# Sdhaf2 – Succinate dehydrogenase assembly factor 2, mitochondrial, Mus musculus [Q8C6I2]

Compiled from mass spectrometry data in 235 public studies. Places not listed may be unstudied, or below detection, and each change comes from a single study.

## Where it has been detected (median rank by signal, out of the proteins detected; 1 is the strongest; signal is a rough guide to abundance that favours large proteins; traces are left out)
  fetal liver HSPCs	#1100 of 3300 (1 study)
  brown adipose tissue	#1500 of 5200 (6 studies, 750 to 2700)
  Hoxb8-FL cells	#1200 of 2600 (1 study)
  immortalized bone marrow-derived macrophages	#1400 of 3500 (3 studies, 1300 to 3000)
  bone marrow-derived dendritic cells (Mus musculus with Murine coronavirus)	#1200 of 2600 (1 study)
  bone marrow-derived dendritic cells	#1200 of 2600 (1 study)
  mIMCD3 cells	#1900 of 5400 (1 study)
  cardiomyocytes	#2000 of 5800 (2 studies, 1900 to 2100)
  soleus muscle	#1400 of 2700 (3 studies, 1400 to 1900)
  quadriceps muscle	#1800 of 4200 (2 studies, 1200 to 2300)
  heart	#1800 of 4300 (20 studies, middle half 1300 to 2200)
  hepatocytes	#2300 of 6600 (3 studies, 440 to 3700)
  Hepa 1-6 cells	#2300 of 6100 (2 studies, 1200 to 3300)
  macrophages	#2100 of 5500 (2 studies, 1700 to 2600)
  astrocytes	#2500 of 6800 (2 studies, 1900 to 3000)
  hematopoietic progenitor cells	#2500 of 6600 (1 study)
  hepatoma cells	#2900 of 8600 (1 study)
  C2C12 myotubes	#2300 of 5300 (2 studies, 1700 to 3000)
  Y1 cells	#1900 of 3400 (1 study)
  BV-2 cells	#2500 of 6200 (3 studies, 2400 to 4200)
  heart left ventricle	#2100 of 4200 (3 studies, 1800 to 3200)
  Hoxb8 progenitor cells	#2200 of 4800 (1 study)
  left ventricle	#2300 of 4900 (4 studies, 1600 to 2600)
  intestine	#2900 of 7800 (2 studies, 2700 to 3000)
  heart infarct border zone	#1800 of 2900 (1 study)
  pre-B cells	#1800 of 3100 (1 study)
  right ventricle	#2400 of 4900 (3 studies, 1500 to 2700)
  cultured hippocampal neurons	#2300 of 4400 (1 study)
  prefrontal cortex	#2700 of 6400 (1 study)
  CD8+ T cells	#3000 of 7100 (3 studies, 1600 to 3600)
  Purkinje cells	#1800 of 2600 (1 study)
  splenic red pulp macrophages	#2800 of 6400 (1 study)
  skeletal muscle	#2600 of 5200 (4 studies, 2200 to 4300)
  rectus femoris muscle	#1900 of 2700 (1 study)
  pancreatic cancer cells	#3000 of 7100 (1 study)
  hippocampal neurons	#3200 of 8000 (1 study)
  gastrocnemius muscle	#2500 of 4700 (2 studies, 2100 to 2800)
  bEnd.3 cells	#2800 of 5600 (1 study)
  glomerulus	#3200 of 7400 (2 studies, 2600 to 3800)
  liver	#2900 of 5800 (37 studies, middle half 2300 to 3500)
  primary myoblasts	#3000 of 6000 (1 study)
  spermatogonia	#3300 of 7300 (1 study)
  colon epithelial cells	#3300 of 6800 (3 studies, 3000 to 4300)
  blastocyst	#2800 of 5100 (2 studies, 2800 to 2900)
  spermatocytes	#3300 of 7000 (1 study)
  osteoclasts	#2400 of 3400 (1 study)
  embryonic stem cells	#3200 of 6200 (12 studies, middle half 2000 to 3600)
  mast cells	#3300 of 6600 (1 study)
  retina	#3200 of 6100 (2 studies, 1600 to 4900)
  Ba/F3 cells	#3200 of 5700 (1 study)
  testis	#3600 of 7200 (1 study)
  kidney	#3600 of 7000 (8 studies, middle half 3000 to 3700)
  Hoxb8-derived macrophages	#2800 of 4300 (1 study)
  small intestine	#3600 of 6900 (1 study)
  intestinal epithelial cells	#3700 of 7300 (1 study)
  cerebral cortex	#3600 of 6900 (4 studies, 3100 to 4300)
  peritoneal macrophages	#3600 of 6800 (1 study)
  brain endothelial cells	#3500 of 6400 (2 studies, 3300 to 3700)
  GT1-7 cells	#2800 of 4200 (1 study)
  forebrain	#3900 of 7600 (1 study)
  microglia	#4000 of 8000 (2 studies, 3900 to 4100)
  blood progenitor cells	#4100 of 8300 (1 study)
  activated B cells	#3900 of 7800 (2 studies, 3300 to 4600)
  NIH-3T3 cells	#3800 of 6800 (2 studies, 3300 to 4200)
  diaphragm	#3600 of 6100 (1 study)
  right atrium	#3400 of 5500 (1 study)
  left atrium	#3400 of 5500 (1 study)
  brain	#3700 of 6300 (14 studies, middle half 3500 to 4200)
  colon epithelium (Mus musculus with Citrobacter rodentium)	#3700 of 6300 (1 study)
  fibroblasts	#3700 of 6400 (2 studies, 3400 to 4100)
  somites	#4100 of 7500 (1 study)
  epididymal white adipose tissue	#3700 of 6100 (2 studies, 3000 to 4400)
  retinal progenitor cells	#3300 of 4700 (1 study)
  pancreatic cancer organoids	#3400 of 5100 (1 study)
  IMG microglial cells	#4400 of 8300 (1 study)
  lung fibroblasts	#4000 of 7100 (1 study)
  hypothalamus	#4100 of 7100 (2 studies, 3400 to 4800)
  cerebellum	#4000 of 6800 (2 studies, 3300 to 4700)
  CGR8 cells	#3800 of 6000 (1 study)
  spinal cord stem cell cultures	#4300 of 7700 (1 study)
  round spermatids	#4100 of 7000 (1 study)
  cortex	#4000 of 6700 (1 study)
  lung adenocarcinoma cells	#3700 of 5500 (1 study)
  kidney tubules	#4100 of 6600 (1 study)
  T cells	#4100 of 6800 (2 studies, 3800 to 4400)
  small cell lung cancer cells	#3800 of 5700 (1 study)
  spleen	#4600 of 8100 (5 studies, 2800 to 5300)
  femur	#4000 of 6200 (1 study)
  preosteoclasts	#3800 of 5600 (1 study)
  hippocampus	#4200 of 6700 (8 studies, middle half 3700 to 4600)
  MutuDC cells	#4100 of 6400 (1 study)
  embryonic fibroblasts	#4400 of 6900 (3 studies, 4100 to 4500)
  colon	#5100 of 9400 (2 studies, 4200 to 6100)
  anterior presomitic mesoderm	#4600 of 7500 (1 study)
  striatum	#4900 of 7800 (3 studies, 3200 to 5400)
  cortical neurons	#4700 of 7300 (2 studies, 4100 to 5400)
  gonadal white adipocytes	#4900 of 7600 (1 study)
  liver sinusoidal endothelial cells	#4500 of 6500 (1 study)
  bone marrow-derived macrophages	#5000 of 7800 (1 study)
  posterior presomitic mesoderm	#5000 of 7400 (1 study)
  thalamus	#5500 of 8800 (1 study)
  CD4+ T cells	#4900 of 7100 (1 study)
  Th2 cells	#5000 of 7200 (1 study)
  B16-F10 cells	#5100 of 7400 (1 study)
  visceral adipose tissue	#6000 of 8700 (1 study)

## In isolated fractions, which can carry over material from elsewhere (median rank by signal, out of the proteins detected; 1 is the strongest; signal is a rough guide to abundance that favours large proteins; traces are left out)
  heart, mitochondria	#310 of 1200 (1 study)
  small intestinal epithelial cells, membranes	#1200 of 6400 (1 study)
  mesothelial cells, membranes	#1200 of 6000 (1 study)
  brown adipose tissue, mitochondria	#1200 of 4300 (1 study)
  bone marrow, membranes	#2200 of 8500 (1 study)

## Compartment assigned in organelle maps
  mitochondrion	liver, E14TG2a cells

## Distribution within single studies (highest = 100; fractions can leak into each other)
  left ventricle 100, right ventricle 97, right atrium 45, left atrium 36
  kidney 100, lung 38
  BV-2 cells 100
  kidney 100, liver 86, brain 58
  fractions of 4T1 cells: motile vesicles 100, blebbisomes 68, 2800 g pellet 13, large extracellular vesicles 2

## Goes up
  primary B cells from mouse lymph nodes | activated vs naive | 25x (n=3)
  CD19+ B cells sorted from lymph nodes of adult C57BL/6 mice | LPS and IL-4 (24 h) vs naive | 9.6x (n=3)
  splenic CD23+ B cells from mice, purified and stimulated in vitro | TLR9 ligand added vs none, in Rock1 knockout B cells stimulated with anti-IgM and anti-CD40 | 1.4x (n=4)
  blastocysts from C57BL/6J female x PWK/PhJ male mice, cultured in vitro from 8-cell embryos vs full-grown oocytes of C57BL/6J female mice | blastocyst vs full-grown oocyte | quantified only in Blastocyst (n=2)
  bone marrow-derived macrophages differentiated in vitro with M-CSF from C57BL/6J mice | LPS (10 ng/ml, 24 h) vs untreated | 2.8x (n=4)
  sorted CD45-intermediate B220-intermediate IgM-negative pro- and pre-B cell precursors from bone marrow of mice | leukemia with heterozygous mutant IL7R vs control pro/pre-B cells | 2.5x (n=3)
  sorted CD45-intermediate B220-intermediate IgM-negative pro- and pre-B cell precursors from bone marrow of mice | leukemia with homozygous mutant IL7R vs control pro/pre-B cells | 4.1x (n=3)
  brain of C57BL/6J mice | 4 weeks vs 1 week of age | 2.1x (n=9)
  brown adipose tissue of mice | 12 weeks high-fat diet vs chow diet, in wild type | 1.8x (n=4)
  primary CD4+ T cells from mice transduced with a Foxk1 vector vs primary CD4+ T cells from mice transduced with an empty vector | FOXK1 overexpression vs empty vector, non-stimulated | 2x (n=4)
  primary CD4+ T cells from mice transduced with an empty vector | CD3/CD28 activation for 24 h vs non-stimulated, empty vector | 2.3x (n=4)
  primary CD4+ T cells from mice transduced with an empty vector | CD3/CD28 activation for 48 h vs non-stimulated, empty vector | 4.4x (n=4)
  CD8+ T cells from wild-type mice | CD3/CD28 stimulation for 48 h vs not stimulated, Foxk1 knockout | 2x (n=4)
  immortalized mouse embryonic fibroblasts | Clpp knockout vs control, both with non-targeting siRNA | 2.1x (n=3)
  immortalized mouse embryonic fibroblasts | Lonp1 siRNA knockdown (48 h) vs non-targeting siRNA | 2.1x (n=3)
  immortalized mouse embryonic fibroblasts | Clpp knockout plus Lonp1 knockdown vs control | 2.3x (n=3)
  mouse E14Tg2a embryonic stem cells | epiblast-like stem cells (72 h) vs 2iL ground state | 1.7x (n=3)
  mouse E14Tg2a embryonic stem cells | 2iL to serum/LIF for 1 day vs 2iL | 1.7x (n=3)
  mouse embryonic stem cell-derived gastruloids | 72 h vs 0 h | 1.6x (n=3)
  ultrapure mitochondria isolated from hearts of 17-week-old mice | Ssbp1 knockout vs control | 1.8x (n=5)
  heart tissue of mice | heterozygous Chchd10 mutant knock-in vs wild type | 1.8x (n=4)
  Percoll-purified mitochondria from hearts of mice | Polrmt knockout vs control | 2.3x (n=9)
  Percoll-purified mitochondria from hearts of mice | Tfam knockout vs control | 2.5x (n=2)
  Percoll-purified mitochondria from hearts of mice | Lrpprc knockout vs control | 1.6x (n=3)
  hippocampus of 10-week-old male mice | CMTR1 conditional knockout (Emx1-Cre) vs wild type | 1.4x (n=4)
  immortalized mouse macrophages (wild type) | LPS (24 h) vs untreated | 3.4x (n=3)
  intestinal epithelial cells isolated from the colon of mice | wild-type Citrobacter rodentium infection vs uninfected | 1.8x (n=2)
  kidney of C57BL/6J mice | 4 weeks vs 1 week of age | 1.6x (n=10)
  liver of male C57BL/6 mice | NPLC0393 vs no NPLC0393, both with CCl4 | 1.3x (n=3)
  liver tissue of adult male C57BL/6N mice on a chow diet | IMT vs vehicle, both on a chow diet | 2.1x (n=3)
  liver tissue of adult male C57BL/6N mice on a high-fat diet | IMT vs vehicle, both on a high-fat diet | 2.3x (n=3)
  ultrapure mitochondria isolated from liver of adult male C57BL/6N mice on a high-fat diet | IMT vs vehicle, both on a high-fat diet | 1.8x (n=3)
  liver of mice | liver-specific Lonp1 knockout vs wild type | 2.7x (n=3)
  macrophages differentiated in culture from mouse Hoxb8 progenitors with M-CSF | LPS (100 ng/ml, 24 h) vs untrained | 1.6x (n=4)
  macrophages differentiated in culture from mouse Hoxb8 progenitors with M-CSF | poly(I:C) (10 µg/ml, 24 h) vs untrained | 1.7x (n=4)
  allograft tumors of mouse melanoma cells grown in C57BL/6 mice | Ndufs4 knockout vs non-targeting control | 2x (n=4)
  preosteoclasts derived from mouse bone marrow cells cultured with M-CSF | RANKL vs no RANKL, both with M-CSF and arginine | 2.1x (n=4)
  YFP-high sorted Purkinje neurons of mice | Mfn2 knockout vs control, at 8 weeks | 3.1x (n=3)
  RAW264.7-Dox-Cas9 mouse macrophage cells with Cas9 induced by doxycycline | LPS vs untreated, in ROSA control knockout cells | 1.5x (n=3)
  subcutaneous white adipose tissue of male C57BL/6J mice | cold (5 °C) vs thermoneutral (30 °C), 3 weeks | 4.8x (n=5)

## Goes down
  primary B cells from mouse lymph nodes | MYCi361 vs untreated, both activated | 2x (n=3)
  cytoplasmic fraction of bone marrow cells from INR leukemic mice co-cultured with bone marrow endothelial cells | Compound 27 Elovl1 inhibitor (5 days) vs vehicle | 2.3x (n=3)
  in vitro activated cytotoxic T lymphocytes from mouse, maintained in IL-2 | Usp30 knockout vs wild type, IL-2 maintained | 5x (n=4)
  in vitro activated cytotoxic T lymphocytes from mouse, maintained in IL-2 | Usp30 knockout vs wild type, both restimulated with anti-CD3 for 4.5 h | 4.7x (n=4)
  in vitro activated cytotoxic T lymphocytes from mouse, maintained in IL-2 | Usp30 knockout vs wild type, both restimulated with anti-CD3 for 4.5 h plus cycloheximide | 4.8x (n=4)
  in vitro activated cytotoxic T lymphocytes from mouse, maintained in IL-2 | cycloheximide vs none, during 4.5 h anti-CD3 restimulation, wild type | 1.7x (n=4)
  mouse EPP2 pancreatic cancer cells with doxycycline-induced Cas9 | 50 nM rapamycin (40 h) vs DMSO in Elp3 knockout cells | 2.1x (n=5)
  mini-gut organoids grown from mouse Lgr5+ intestinal stem cells in Matrigel | differentiated enterocyte-like state (Wnt inhibition with IWP-2) vs crypt-like state (Wnt stimulation with CHIR99021) | 2.6x (n=3)
  mini-gut organoids grown in Matrigel from mouse Lgr5+ intestinal stem cells | differentiated (Wnt inhibition, IWP-2) vs crypt-like (Wnt stimulation, CHIR99021) | 2.6x (n=3)
  mouse kidney medullary (KM) cells | ethanol vs untreated, in wild-type cells | quantified only in WT untreated (n=3)
  liver of male C57BL/6 mice | CCl4 vs olive oil control | 1.5x (n=3)
  livers of adult female mice after 24 h fasting | hepatocyte Tsc1 knockout with RagA GTP vs wild type | 1.4x (n=4)
  liver of adult male CD2F1 mice | C26 tumour-bearing cachexia vs PBS control, both vehicle-treated | 1.9x (n=4)
  oocytes isolated from mouse ovaries | postnatal day 10 vs day 5 | 2.7x (n=6)
  mouse RAW264.7 macrophage cells | heat stress vs control | 2.1x (n=3)
  right ventricle of mice | Pkp2 conditional knockout vs control | 1.4x (n=5)
  spleen of C57BL/6J mice | 4 weeks vs 1 week of age | 1.7x (n=10)
  splenic B cells from adult C57BL/6J mice | fluvastatin pre-treatment vs none, both LPS + IL-4 in normal medium | 3.2x (n=4)

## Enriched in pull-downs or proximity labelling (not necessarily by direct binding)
  biotin-phenol proximity-labeled streptavidin pull-downs from AAV-infected primary mouse cortical neurons | APEX2-CDK3 proximity labeling vs control AAV | quantified only in APEX2-CDK3 (n=3)

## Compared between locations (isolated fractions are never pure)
  extracellular vesicles from mouse 4T1 breast cancer cells | MoVes vs large EVs | 39x higher (n=3)
  Mus musculus | kidney vs brain | 1.7x higher (n=2)
  Mus musculus nuclear extract | kidney vs liver, ZT7 | 4.4x higher (n=3)
  heart tissue of mice | left atrium vs left ventricle | 2.6x lower (n=3)
  Mus musculus | liver vs brain | 1.5x higher (n=2)
  Mus musculus | lung vs kidney | 3x lower (n=3)
  Mus musculus nuclear extract | lung vs liver, ZT10 | 4.3x lower (n=3)
  heart tissue of mice | right atrium vs right ventricle | 2.2x lower (n=3)